**Saccharomyces cerevisiae DNA repair/transcription protein MET18/MMS19 (MET18)**

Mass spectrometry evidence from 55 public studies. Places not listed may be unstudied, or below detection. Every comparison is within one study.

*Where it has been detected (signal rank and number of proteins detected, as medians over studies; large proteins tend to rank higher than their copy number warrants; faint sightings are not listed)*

• cultured cells — #1400 of 3600 (45 studies, middle half 1200 to 1900)

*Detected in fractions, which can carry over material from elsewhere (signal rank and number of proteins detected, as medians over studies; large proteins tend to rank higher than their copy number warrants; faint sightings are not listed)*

• cultured cells, ribosomes — #330 of 1900 (1 study)
• cultured cells, cytosol — #780 of 2600 (1 study)
• cultured cells, chromatin — #1400 of 4600 (1 study)

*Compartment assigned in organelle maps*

• cytosol (UniProt gives nucleus) — yeast cells

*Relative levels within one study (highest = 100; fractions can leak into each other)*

• fractions of cultured cells: whole 100, carbonate-washed membranes 79, ER membranes, Rtn1 immunoisolation 78, crude membranes 54
• fractions of cultured cells: cytosol 100, 3,000 g pellet 26, 1,000 g pellet 25, 24,000 g pellet 25, down to 78,000 g pellet 2

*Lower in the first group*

• soluble fraction of Saccharomyces cerevisiae cultures | 46 °C for 30 min vs 25 °C | quantified only in 25 °C (n=3)
• Saccharomyces cerevisiae chemostat cultures at dilution rate 0.2 per hour | nitrogen limitation (C/N 50) vs carbon limitation | 1.4× (n=2)

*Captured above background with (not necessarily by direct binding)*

• cytosol fraction of Saccharomyces cerevisiae enriched for sterol-binding proteins, captured with photoreactive clickable cholesterol | UV-crosslinked photoreactive cholesterol pull-down vs non-crosslinked control | 5.1× (n=4)
• anti-GFP pull-downs from Saccharomyces cerevisiae cells expressing GFP or GFP-Sgt1 | GFP-Sgt1 pull-down vs GFP alone, at 30 °C | 2.3× (n=4)
• anti-GFP pull-downs from Saccharomyces cerevisiae cells expressing GFP or GFP-Sgt1 | GFP-Sgt1 pull-down vs GFP alone, after heat shock at 42 °C for 30 min | 2.7× (n=4)
• anti-GFP pull-downs from Saccharomyces cerevisiae rho0 cells lacking mitochondrial DNA grown in galactose medium | Hsp78-GFP pull-down vs control pull-down, both in rho0 cells | quantified only in rho0 Hsp78-GFP (n=4)
• GFP-trap pull-downs from Saccharomyces cerevisiae W303 cells | Mcm4-GFP pull-down vs untagged control, both untreated | 3.7× (n=4)
• pull-downs with peptide-coupled SulfoLink beads from cytosolic fractions of Saccharomyces cerevisiae grown on glycerol medium | Tom6 wild-type trap-peptide pull-down vs cysteine-blocked control beads | 3.4× (n=3)

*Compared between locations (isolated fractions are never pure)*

• high-speed sedimentation fractions of cross-linked lysate of Saccharomyces cerevisiae cells expressing Myc-tagged Tpk3 | pellet vs supernatant fraction, unstressed | 1.9× higher (n=3)